== myosin-6 (Myh6) in Cavia porcellus [XP_003474534.1] ==

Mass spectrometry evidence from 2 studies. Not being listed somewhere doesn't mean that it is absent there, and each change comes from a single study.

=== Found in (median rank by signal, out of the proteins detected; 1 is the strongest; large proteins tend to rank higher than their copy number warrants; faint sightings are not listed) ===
* sclera	rank 3400 of 6100 (1 study)

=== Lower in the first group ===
* aortic constriction plus isoproterenol heart failure vs sham control — left ventricle free wall of guinea pig hearts — 2.8× (n=4)

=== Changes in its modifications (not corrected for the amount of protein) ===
* S1271 phosphorylation (XP_003474534.1): aortic constriction plus isoproterenol heart failure vs sham control — left ventricle free wall of guinea pig hearts — 1.5× higher (n=4)
* S1512 phosphorylation (XP_003474534.1): aortic constriction plus isoproterenol heart failure vs sham control — left ventricle free wall of guinea pig hearts — 1.5× higher (n=4)
* T1681 phosphorylation (XP_003474534.1): aortic constriction plus isoproterenol heart failure vs sham control — left ventricle free wall of guinea pig hearts — 2.2× higher (n=4)
* Y387 phosphorylation (XP_003474534.1): aortic constriction plus isoproterenol heart failure vs sham control — left ventricle free wall of guinea pig hearts — 3.1× higher (n=4)